# Escherichia coli Chaperone protein Skp (skp)

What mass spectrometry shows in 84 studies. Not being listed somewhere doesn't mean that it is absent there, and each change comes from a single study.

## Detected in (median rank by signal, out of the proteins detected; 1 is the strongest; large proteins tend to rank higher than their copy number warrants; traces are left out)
- cultured cells (Escherichia coli with Escherichia phage hildybeyeler)  no. 160 of 2400 (1 study)
- biofilm  no. 170 of 2100 (2 studies, 110 to 240)
- cultured cells  no. 160 of 1600 (67 studies, middle half 120 to 240)
- cultured cells (Escherichia coli with Escherichia virus T7)  no. 240 of 2700 (1 study)
- adhered cells  no. 150 of 1000 (1 study)
- cultured cells (Escherichia coli with Eggerthella lenta)  no. 210 of 1300 (1 study)
- cultured cells (Escherichia coli with Piromyces finnis)  no. 290 of 1600 (1 study)
- SNU-C5 cells (Homo sapiens with Escherichia coli)  no. 5200 of 9100 (1 study)

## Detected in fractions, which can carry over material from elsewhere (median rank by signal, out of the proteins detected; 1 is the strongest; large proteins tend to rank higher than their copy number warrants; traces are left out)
- cultured cells, protein aggregates  no. 77 of 2400 (1 study)
- cultured cells, extracellular vesicles  no. 46 of 660 (2 studies, 24 to 67)
- cultured cells, biomineralized gold nanoparticles  no. 31 of 230 (1 study)
- cultured cells, soluble high molecular weight fraction  no. 97 of 1800 (1 study)
- cultured cells, ribosomes  no. 74 of 460 (2 studies, 71 to 76)
- cultured cells, membrane vesicles, gradient fraction 10  no. 120 of 1100 (1 study)
- cultured cells, membrane vesicles  no. 140 of 1500 (1 study)
- cultured cells, insoluble fraction  no. 160 of 1900 (3 studies, 12 to 310)
- cultured cells, membrane vesicles, gradient fraction 11  no. 170 of 1900 (1 study)
- cultured cells, membranes  no. 170 of 1600 (2 studies, 53 to 290)
- cultured cells, Tris/Triton X-100-soluble fraction  no. 120 of 820 (1 study)
- cultured cells, membrane vesicles, gradient fraction 8  no. 200 of 2000 (1 study)
- cultured cells, Tris/SDS-soluble fraction  no. 130 of 650 (1 study)
- cultured cells, soluble fraction  no. 240 of 2100 (1 study)
- cultured cells, membrane vesicles, gradient fraction 7  no. 240 of 2000 (1 study)
- cultured cells, membrane vesicles, gradient fraction 6  no. 260 of 2000 (1 study)
- cultured cells, 20S particles  no. 220 of 1100 (1 study)
- cultured cells, Tris-soluble fraction  no. 180 of 830 (1 study)
- cultured cells, OOPS interphase  no. 220 of 1100 (1 study)
- cultured cells, membrane vesicles, gradient fraction 5  no. 340 of 2000 (1 study)
- cultured cells, inclusion bodies  no. 270 of 1100 (1 study)
- cultured cells, membrane vesicles, gradient fraction 4  no. 460 of 2000 (1 study)
- culture medium (Escherichia phage lambda with Escherichia coli)  no. 450 of 1500 (1 study)

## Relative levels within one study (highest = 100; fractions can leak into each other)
- fractions of cultured cells: membrane vesicles 100, membrane vesicles, gradient fraction 10 97, membrane vesicles, gradient fraction 8 95, membrane vesicles, gradient fraction 11 90, down to membrane vesicles, gradient fraction 3 26
- fractions of cultured cells: Tris/Triton X-100-soluble fraction 100, Tris/SDS-soluble fraction 82, Tris-soluble fraction 35

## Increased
- L31 deletion vs wild type [Escherichia coli K-12 MG1655 cells]: 1.6-fold (n=3)
- exponential phase vs lag phase [Escherichia coli K-12 DH5α cells grown in M9LB medium]: 1.7-fold (n=3)
- EPEC-0 infection (2 h) vs uninfected [human SNU-C5 colorectal cancer cells]: 13-fold (n=2)
- EPEC-1 infection (2 h) vs uninfected [human SNU-C5 colorectal cancer cells]: 67-fold (n=2)
- EPEC-2 infection (2 h) vs uninfected [human SNU-C5 colorectal cancer cells]: 54-fold (n=2)
- EPEC-1 TirAA infection (2 h) vs uninfected [human SNU-C5 colorectal cancer cells]: 79-fold (n=2)

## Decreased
- aerobic vs anaerobic growth, wild type [Escherichia coli K-12 MG1655 cells grown in MOPS glucose minimal medium]: 1.8-fold (n=3)

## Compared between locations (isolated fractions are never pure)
- Tris/Triton X-100-soluble fraction vs Tris-soluble fraction [Escherichia coli K-12 MG1655 cells grown in LB to early stationary phase]: 4.3-fold higher (n=3)
- Tris/SDS-soluble fraction vs Tris-soluble fraction [Escherichia coli K-12 MG1655 cells grown in LB to early stationary phase]: 2.2-fold higher (n=3)